== At4g28355 Large ribosomal subunit protein uL22c in Arabidopsis thaliana [Q8LDU0] ==

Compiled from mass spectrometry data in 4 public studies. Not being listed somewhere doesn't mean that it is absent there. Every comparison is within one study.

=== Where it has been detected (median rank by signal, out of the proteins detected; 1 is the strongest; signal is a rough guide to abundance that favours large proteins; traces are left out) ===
mature pollen — no. 1100 of 3700 (1 study)
seed — no. 5000 of 7800 (1 study)
whole plant — no. 5900 of 10000 (1 study)

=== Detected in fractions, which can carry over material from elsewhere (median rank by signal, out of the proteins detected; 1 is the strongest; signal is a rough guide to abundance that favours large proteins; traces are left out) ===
seed, monosomes — no. 1200 of 6300 (1 study)
seed, polysomes — no. 1300 of 5300 (1 study)

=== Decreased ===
seeds of Arabidopsis thaliana accession Cvi-0 vs seeds of Arabidopsis thaliana accession Col-0 | Cvi-0 vs Col-0, imbibed seeds, monosomal fraction | 6.6-fold (n=3)